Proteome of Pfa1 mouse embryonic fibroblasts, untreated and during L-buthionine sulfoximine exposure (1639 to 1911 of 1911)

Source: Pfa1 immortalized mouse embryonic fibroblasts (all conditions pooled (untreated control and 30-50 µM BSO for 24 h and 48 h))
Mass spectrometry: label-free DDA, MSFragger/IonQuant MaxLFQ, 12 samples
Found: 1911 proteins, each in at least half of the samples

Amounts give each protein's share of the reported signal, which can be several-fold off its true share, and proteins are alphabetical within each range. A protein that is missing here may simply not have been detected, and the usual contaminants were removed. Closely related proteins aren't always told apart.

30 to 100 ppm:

| symbol | accession | protein name |
| --- | --- | --- |
| Aaas | P58742 | Aladin |
| Acaa1a | Q921H8 | 3-ketoacyl-CoA thiolase A, peroxisomal |
| Acsl5 | Q8JZR0 | Long-chain-fatty-acid--CoA ligase 5 |
| Afg2a | Q3UMC0 | ATPase family gene 2 protein homolog A |
| Afg3l2 | Q8JZQ2 | Mitochondrial inner membrane m-AAA protease component AFG3L2 |
| Agfg1 | Q8K2K6 | Arf-GAP domain and FG repeat-containing protein 1 |
| Ahctf1 | Q8CJF7 | Protein ELYS |
| Ak4 | Q9WUR9 | Adenylate kinase 4, mitochondrial |
| Akap1 | O08715 | A-kinase anchor protein 1, mitochondrial |
| Akt1s1 | Q9D1F4 | Proline-rich AKT1 substrate 1 |
| Aldh3a2 | P47740 | Aldehyde dehydrogenase family 3 member A2 |
| Anapc4 | Q91W96 | Anaphase-promoting complex subunit 4 |
| Ankrd17 | Q99NH0 | Ankyrin repeat domain-containing protein 17 |
| Ap2a1 | P17426 | AP-2 complex subunit alpha-1 |
| Ap3b1 | Q9Z1T1 | AP-3 complex subunit beta-1 |
| Ap3d1 | O54774 | AP-3 complex subunit delta-1 |
| Apmap | Q9D7N9 | Adipocyte plasma membrane-associated protein |
| Atad3a | Q925I1 | ATPase family AAA domain-containing protein 3A |
| Atl2 | Q6PA06 | Atlastin-2 |
| Atl3 | Q91YH5 | Atlastin-3 |
| Atp13a1 | Q9EPE9 | Endoplasmic reticulum transmembrane helix translocase |
| Atp1a2 | Q6PIE5 | Sodium/potassium-transporting ATPase subunit alpha-2 |
| Atp2b4 | Q6Q477 | Plasma membrane calcium-transporting ATPase 4 |
| Atp6ap1 | Q9R1Q9 | V-type proton ATPase subunit S1 |
| Atxn2 | O70305 | Ataxin-2 |
| Bak1 | O08734 | Bcl-2 homologous antagonist/killer |
| Bccip | Q9CWI3 | BRCA2 and CDKN1A-interacting protein |
| Bicd2 | Q921C5 | Protein bicaudal D homolog 2 |
| Cand2 | Q6ZQ73 | Cullin-associated NEDD8-dissociated protein 2 |
| Ccar2 | Q8VDP4 | Cell cycle and apoptosis regulator protein 2 |
| Ccdc22 | Q9JIG7 | Coiled-coil domain-containing protein 22 |
| Ccnb1 | P24860 | G2/mitotic-specific cyclin-B1 |
| Cdk2 | P97377 | Cyclin-dependent kinase 2 |
| Cdk9 | Q99J95 | Cyclin-dependent kinase 9 |
| Cebpb | P28033 | CCAAT/enhancer-binding protein beta |
| Cers5 | Q9D6K9 | Ceramide synthase 5 |
| Clpx | Q9JHS4 | ATP-dependent clpX-like chaperone, mitochondrial |
| Cmpk1 | Q9DBP5 | UMP-CMP kinase |
| Commd3 | Q63829 | COMM domain-containing protein 3 |
| Coro1b | Q9WUM3 | Coronin-1B |
| Cpsf1 | Q9EPU4 | Cleavage and polyadenylation specificity factor subunit 1 |
| Crk | Q64010 | Adapter molecule crk |
| Crlf3 | Q9Z2L7 | Cytokine receptor-like factor 3 |
| Cstf1 | Q99LC2 | Cleavage stimulation factor subunit 1 |
| Cstf3 | Q99LI7 | Cleavage stimulation factor subunit 3 |
| Ctbp1 | O88712 | C-terminal-binding protein 1 |
| Ctbp2 | P56546 | C-terminal-binding protein 2 |
| Cyb5a | P56395 | Cytochrome b5 |
| Dap3 | Q9ER88 | Small ribosomal subunit protein mS29 |
| Dctn4 | Q8CBY8 | Dynactin subunit 4 |
| Ddx31 | Q6NZQ2 | ATP-dependent DNA helicase DDX31 |
| Ddx49 | Q4FZF3 | Probable ATP-dependent RNA helicase DDX49 |
| Ddx52 | Q8K301 | Probable ATP-dependent RNA helicase DDX52 |
| Degs1 | O09005 | Sphingolipid delta(4)-desaturase DES1 |
| Dhodh | O35435 | Dihydroorotate dehydrogenase (quinone), mitochondrial |
| Dimt1 | Q9D0D4 | Dimethyladenosine transferase |
| Dlgap5 | Q8K4R9 | Disks large-associated protein 5 |
| Dnpep | Q9Z2W0 | Aspartyl aminopeptidase |
| Dr1 | Q91WV0 | Protein Dr1 |
| Eif2b2 | Q99LD9 | Translation initiation factor eIF2B subunit beta |
| Eif2b4 | Q61749 | Translation initiation factor eIF2B subunit delta |
| Emc1 | Q8C7X2 | ER membrane protein complex subunit 1 |
| Emc2 | Q9CRD2 | ER membrane protein complex subunit 2 |
| Eps15l1 | Q60902 | Epidermal growth factor receptor substrate 15-like 1 |
| Exosc2 | Q8VBV3 | Exosome complex component RRP4 |
| Exosc4 | Q921I9 | Exosome complex component RRP41 |
| Exosc9 | Q9JHI7 | Exosome complex component RRP45 |
| Fam114a2 | Q8VE88 | Protein FAM114A2 |
| Fermt2 | Q8CIB5 | Fermitin family homolog 2 |
| Fhl2 | O70433 | Four and a half LIM domains protein 2 |
| Fnta | Q61239 | Protein farnesyltransferase/geranylgeranyltransferase type-1 subunit alpha |
| Gaa | P70699 | Lysosomal alpha-glucosidase |
| Gba1 | P17439 | Lysosomal acid glucosylceramidase |
| Gna11 | P21278 | Guanine nucleotide-binding protein subunit alpha-11 |
| Gnl2 | Q99LH1 | Nucleolar GTP-binding protein 2 |
| Gpx8 | Q9D7B7 | Probable glutathione peroxidase 8 |
| Grwd1 | Q810D6 | Glutamate-rich WD repeat-containing protein 1 |
| Gss | P51855 | Glutathione synthetase |
| Gtf2e1 | Q9D0D5 | General transcription factor IIE subunit 1 |
| Gtpbp1 | O08582 | GTP-binding protein 1 |
| Gys1 | Q9Z1E4 | Glycogen [starch] synthase, muscle |
| Herc4 | Q6PAV2 | Probable E3 ubiquitin-protein ligase HERC4 |
| Hook3 | Q8BUK6 | Protein Hook homolog 3 |
| Hspbp1 | Q99P31 | Hsp70-binding protein 1 |
| Hspg2 | Q05793 | Basement membrane-specific heparan sulfate proteoglycan core protein |
| Igbp1 | Q61249 | Immunoglobulin-binding protein 1 |
| Impdh2 | P24547 | Inosine-5'-monophosphate dehydrogenase 2 |
| Ints3 | Q7TPD0 | Integrator complex subunit 3 |
| Ints5 | Q8CHT3 | Integrator complex subunit 5 |
| Isg20l2 | Q3U1G5 | Interferon-stimulated 20 kDa exonuclease-like 2 |
| Isoc1 | Q91V64 | Isochorismatase domain-containing protein 1 |
| Ist1 | Q9CX00 | IST1 homolog |
| Jmjd6 | Q9ERI5 | Bifunctional arginine demethylase and lysyl-hydroxylase JMJD6 |
| Kif23 | E9Q5G3 | Kinesin-like protein KIF23 |
| Klhdc4 | Q921I2 | Kelch domain-containing protein 4 |
| Las1l | A2BE28 | Ribosomal biogenesis protein LAS1L |
| LRWD1 | Q8BUI3 | Leucine-rich repeat and WD repeat-containing protein 1 |
| Map2k2 | Q63932 | Dual specificity mitogen-activated protein kinase kinase 2 |
| Map2k3 | O09110 | Dual specificity mitogen-activated protein kinase kinase 3 |
| Map2k4 | P47809 | Dual specificity mitogen-activated protein kinase kinase 4 |
| Map7d1 | A2AJI0 | MAP7 domain-containing protein 1 |
| Mavs | Q8VCF0 | Mitochondrial antiviral-signaling protein |
| Mdc1 | Q5PSV9 | Mediator of DNA damage checkpoint protein 1 |
| Micall2 | Q3TN34 | MICAL-like protein 2 |
| Mmut | P16332 | Methylmalonyl-CoA mutase, mitochondrial |
| Mnat1 | P51949 | CDK-activating kinase assembly factor MAT1 |
| Mrc2 | Q64449 | C-type mannose receptor 2 |
| Mre11 | Q61216 | Double-strand break repair protein MRE11 |
| Mrpl39 | Q9JKF7 | Large ribosomal subunit protein mL39 |
| Mrps16 | Q9CPX7 | Small ribosomal subunit protein bS16m |
| Mrps25 | Q9D125 | Small ribosomal subunit protein mS25 |
| Mrps26 | Q80ZS3 | Small ribosomal subunit protein mS26 |
| Mrps27 | Q8BK72 | Small ribosomal subunit protein mS27 |
| Mrps34 | Q9JIK9 | Small ribosomal subunit protein mS34 |
| Mrps9 | Q9D7N3 | Small ribosomal subunit protein uS9m |
| Msi2 | Q920Q6 | RNA-binding protein Musashi homolog 2 |
| Msmo1 | Q9CRA4 | Methylsterol monooxygenase 1 |
| Mtap | Q9CQ65 | S-methyl-5'-thioadenosine phosphorylase |
| Mvd | Q99JF5 | Diphosphomevalonate decarboxylase |
| Ncln | Q8VCM8 | BOS complex subunit NCLN |
| Ndufa10 | Q99LC3 | NADH dehydrogenase [ubiquinone] 1 alpha subcomplex subunit 10, mitochondrial |
| Ndufa9 | Q9DC69 | NADH dehydrogenase [ubiquinone] 1 alpha subcomplex subunit 9, mitochondrial |
| Ndufs7 | Q9DC70 | NADH dehydrogenase [ubiquinone] iron-sulfur protein 7, mitochondrial |
| Ndufv1 | Q91YT0 | NADH dehydrogenase [ubiquinone] flavoprotein 1, mitochondrial |
| Nfic | P70255 | Nuclear factor 1 C-type |
| Nmd3 | Q99L48 | 60S ribosomal export protein NMD3 |
| Npc2 | Q9Z0J0 | NPC intracellular cholesterol transporter 2 |
| Nrdc | Q8BHG1 | Nardilysin |
| Ntmt1 | Q8R2U4 | N-terminal Xaa-Pro-Lys N-methyltransferase 1 |
| Nup107 | Q8BH74 | Nuclear pore complex protein Nup107 |
| Nup88 | Q8CEC0 | Nuclear pore complex protein Nup88 |
| Ociad1 | Q9CRD0 | OCIA domain-containing protein 1 |
| Ogt | Q8CGY8 | UDP-N-acetylglucosamine--peptide N-acetylglucosaminyltransferase 110 kDa subunit |
| Opa1 | P58281 | Dynamin-like GTPase OPA1, mitochondrial |
| Oxsr1 | Q6P9R2 | Serine/threonine-protein kinase OSR1 |
| Pcyt1a | P49586 | Choline-phosphate cytidylyltransferase A |
| Pdhx | Q8BKZ9 | Pyruvate dehydrogenase protein X component, mitochondrial |
| Pea15 | Q62048 | Astrocytic phosphoprotein PEA-15 |
| Pgm1 | Q9D0F9 | Phosphoglucomutase-1 |
| Phldb1 | Q6PDH0 | Pleckstrin homology-like domain family B member 1 |
| Plod1 | Q9R0E2 | Procollagen-lysine,2-oxoglutarate 5-dioxygenase 1 |
| Pola2 | P33611 | DNA polymerase alpha subunit B |
| Polr2b | Q8CFI7 | DNA-directed RNA polymerase II subunit RPB2 |
| Polr2e | Q80UW8 | DNA-directed RNA polymerases I, II, and III subunit RPABC1 |
| Polr2h | Q923G2 | DNA-directed RNA polymerases I, II, and III subunit RPABC3 |
| Ppan | Q91YU8 | Suppressor of SWI4 1 homolog |
| Ppih | Q9D868 | Peptidyl-prolyl cis-trans isomerase H |
| Ppme1 | Q8BVQ5 | Protein phosphatase methylesterase 1 |
| Ppp1r2 | Q9DCL8 | Protein phosphatase inhibitor 2 |
| Prim2 | P33610 | DNA primase large subunit |
| Prkci | Q62074 | Protein kinase C iota type |
| Psmg1 | Q9JK23 | Proteasome assembly chaperone 1 |
| Ptbp2 | Q91Z31 | Polypyrimidine tract-binding protein 2 |
| Ptcd3 | Q14C51 | Small ribosomal subunit protein mS39 |
| Ptges2 | Q8BWM0 | Prostaglandin E synthase 2 |
| Ptgfrn | Q9WV91 | Prostaglandin F2 receptor negative regulator |
| Pura | P42669 | Transcriptional activator protein Pur-alpha |
| Pycr3 | Q9DCC4 | Pyrroline-5-carboxylate reductase 3 |
| Pym1 | Q8CHP5 | Partner of Y14 and mago |
| Rab3gap1 | Q80UJ7 | Rab3 GTPase-activating protein catalytic subunit |
| Rbm15 | Q0VBL3 | RNA-binding protein 15 |
| Rbm27 | Q5SFM8 | RNA-binding protein 27 |
| Rbms2 | Q8VC70 | RNA-binding motif, single-stranded-interacting protein 2 |
| Rcn1 | Q05186 | Reticulocalbin-1 |
| RO60 | O08848 | RNA-binding protein Ro60 |
| Rwdd1 | Q9CQK7 | RWD domain-containing protein 1 |
| Sdcbp | O08992 | Syntenin-1 |
| Serpinf1 | P97298 | Pigment epithelium-derived factor |
| Sh3kbp1 | Q8R550 | SH3 domain-containing kinase-binding protein 1 |
| Slc2a1 | P17809 | Solute carrier family 2, facilitated glucose transporter member 1 |
| Smndc1 | Q8BGT7 | Survival of motor neuron-related-splicing factor 30 |
| Snap23 | O09044 | Synaptosomal-associated protein 23 |
| Snx8 | Q8CFD4 | Sorting nexin-8 |
| Sord | Q64442 | Sorbitol dehydrogenase |
| Specc1 | Q5SXY1 | Cytospin-B |
| Srfbp1 | Q9CZ91 | Serum response factor-binding protein 1 |
| Srp9 | P49962 | Signal recognition particle 9 kDa protein |
| Srpra | Q9DBG7 | Signal recognition particle receptor subunit alpha |
| Stt3b | Q3TDQ1 | Dolichyl-diphosphooligosaccharide--protein glycosyltransferase subunit STT3B |
| Sub1 | P11031 | Activated RNA polymerase II transcriptional coactivator p15 |
| Sun2 | Q8BJS4 | SUN domain-containing protein 2 |
| Surf6 | P70279 | Surfeit locus protein 6 |
| Sympk | Q80X82 | Symplekin |
| Thoc2 | B1AZI6 | THO complex subunit 2 |
| Thumpd1 | Q99J36 | THUMP domain-containing protein 1 |
| Tmem14c | Q9CQN6 | Transmembrane protein 14C |
| Tmx1 | Q8VBT0 | Thioredoxin-related transmembrane protein 1 |
| Top2b | Q64511 | DNA topoisomerase 2-beta |
| Tor1aip2 | Q9ER81 | Torsin-1A-interacting protein 2, isoform IFRG15 |
| Tradd | Q3U0V2 | Tumor necrosis factor receptor type 1-associated DEATH domain protein |
| Trmt5 | Q9D0C4 | tRNA (guanine(37)-N(1))-methyltransferase |
| Tsen34 | Q8BMZ5 | tRNA-splicing endonuclease subunit Sen34 |
| Uba6 | Q8C7R4 | Ubiquitin-like modifier-activating enzyme 6 |
| Ube2o | Q6ZPJ3 | (E3-independent) E2 ubiquitin-conjugating enzyme UBE2O |
| Ubr2 | Q6WKZ8 | E3 ubiquitin-protein ligase UBR2 |
| Uck2 | Q99PM9 | Uridine-cytidine kinase 2 |
| Urb1 | Q571H0 | Nucleolar pre-ribosomal-associated protein 1 |
| Usp10 | P52479 | Ubiquitin carboxyl-terminal hydrolase 10 |
| Usp4 | P35123 | Ubiquitin carboxyl-terminal hydrolase 4 |
| Utp3 | Q9JI13 | Something about silencing protein 10 |
| Vwa5a | Q99KC8 | von Willebrand factor A domain-containing protein 5A |
| Wdr18 | Q4VBE8 | WD repeat-containing protein 18 |
| Wdr4 | Q9EP82 | tRNA (guanine-N(7)-)-methyltransferase non-catalytic subunit WDR4 |
| Wdr77 | Q99J09 | Methylosome protein WDR77 |
| Wipi2 | Q80W47 | WD repeat domain phosphoinositide-interacting protein 2 |
| Xdh | Q00519 | Xanthine dehydrogenase/oxidase |
| Xrcc5 | P27641 | X-ray repair cross-complementing protein 5 |
| Xrcc6 | P23475 | X-ray repair cross-complementing protein 6 |
| Yme1l1 | O88967 | ATP-dependent zinc metalloprotease YME1L1 |
| Zc2hc1a | Q8BJH1 | Zinc finger C2HC domain-containing protein 1A |
| Zc3h18 | Q0P678 | Zinc finger CCCH domain-containing protein 18 |
| Zfp36l2 | P23949 | mRNA decay activator protein ZFP36L2 |
| Zfr | O88532 | Zinc finger RNA-binding protein |
| Znf622 | Q91VY9 | Cytoplasmic 60S subunit biogenesis factor ZNF622 |

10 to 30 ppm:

| gene name | protein id | name |
| --- | --- | --- |
| Actr10 | Q9QZB7 | Actin-related protein 10 |
| Anxa11 | P97384 | Annexin A11 |
| Arl1 | P61211 | ADP-ribosylation factor-like protein 1 |
| Armc6 | Q8BNU0 | Armadillo repeat-containing protein 6 |
| Basp1 | Q91XV3 | Brain acid soluble protein 1 |
| Ccdc43 | Q9CR29 | Coiled-coil domain-containing protein 43 |
| Cd109 | Q8R422 | CD109 antigen |
| Cdc73 | Q8JZM7 | Parafibromin |
| Cdk7 | Q03147 | Cyclin-dependent kinase 7 |
| Clasp1 | Q80TV8 | CLIP-associating protein 1 |
| Ctc1 | Q5SUQ9 | CST complex subunit CTC1 |
| Ctcf | Q61164 | Transcriptional repressor CTCF |
| Ddx54 | Q8K4L0 | ATP-dependent RNA helicase DDX54 |
| Diaph1 | O08808 | Protein diaphanous homolog 1 |
| Dnaja3 | Q99M87 | DnaJ homolog subfamily A member 3, mitochondrial |
| Dnajc11 | Q5U458 | DnaJ homolog subfamily C member 11 |
| Elp3 | Q9CZX0 | Elongator complex protein 3 |
| Esyt1 | Q3U7R1 | Extended synaptotagmin-1 |
| Fhod1 | Q6P9Q4 | FH1/FH2 domain-containing protein 1 |
| Gga1 | Q8R0H9 | ADP-ribosylation factor-binding protein GGA1 |
| Hdac2 | P70288 | Histone deacetylase 2 |
| Inpp1 | P49442 | Inositol polyphosphate 1-phosphatase |
| Kctd5 | Q8VC57 | BTB/POZ domain-containing protein KCTD5 |
| Ldah | Q8BVA5 | Lipid droplet-associated hydrolase |
| Mcmbp | Q8R3C0 | Mini-chromosome maintenance complex-binding protein |
| Mms19 | Q9D071 | MMS19 nucleotide excision repair protein homolog |
| Mrpl28 | Q9D1B9 | Large ribosomal subunit protein bL28m |
| Mrps17 | Q9CQE3 | Small ribosomal subunit protein uS17m |
| Mrps6 | P58064 | Small ribosomal subunit protein bS6m |
| Mydgf | Q9CPT4 | Myeloid-derived growth factor |
| Naf1 | Q3UMQ8 | H/ACA ribonucleoprotein complex non-core subunit NAF1 |
| Ncapd3 | Q6ZQK0 | Condensin-2 complex subunit D3 |
| Ncdn | Q9Z0E0 | Neurochondrin |
| Nop9 | Q8BMC4 | Nucleolar protein 9 |
| Nvl | Q9DBY8 | Nuclear valosin-containing protein-like |
| Nxn | P97346 | Nucleoredoxin |
| Nxt1 | Q9QZV9 | NTF2-related export protein 1 |
| Pex14 | Q9R0A0 | Peroxisomal membrane protein PEX14 |
| Pex5 | O09012 | Peroxisomal targeting signal 1 receptor |
| Pfkp | Q9WUA3 | ATP-dependent 6-phosphofructokinase, platelet type |
| Poglut2 | Q9JHP7 | Protein O-glucosyltransferase 2 |
| Ppp1r8 | Q8R3G1 | Nuclear inhibitor of protein phosphatase 1 |
| Ptbp3 | Q8BHD7 | Polypyrimidine tract-binding protein 3 |
| Rdh11 | Q9QYF1 | Retinol dehydrogenase 11 |
| Rps6ka3 | P18654 | Ribosomal protein S6 kinase alpha-3 |
| Saal1 | Q9D2C2 | Protein SAAL1 |
| Selenof | Q9ERR7 | Selenoprotein F |
| Smap1 | Q91VZ6 | Stromal membrane-associated protein 1 |
| Tacc3 | Q9JJ11 | Transforming acidic coiled-coil-containing protein 3 |
| Tagln | P37804 | Transgelin |
| Tapbp | Q9R233 | Tapasin |
| Thoc1 | Q8R3N6 | THO complex subunit 1 |
| Ube3c | Q80U95 | Ubiquitin-protein ligase E3C |
| Ubr5 | Q80TP3 | E3 ubiquitin-protein ligase UBR5 |
| Vamp8 | O70404 | Vesicle-associated membrane protein 8 |
| Zc3h14 | Q8BJ05 | Zinc finger CCCH domain-containing protein 14 |

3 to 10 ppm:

| gene name | accession | protein name |
| --- | --- | --- |
| Hax1 | O35387 | HCLS1-associated protein X-1 |
| Ipo11 | Q8K2V6 | Importin-11 |
| Lgals9 | O08573 | Galectin-9 |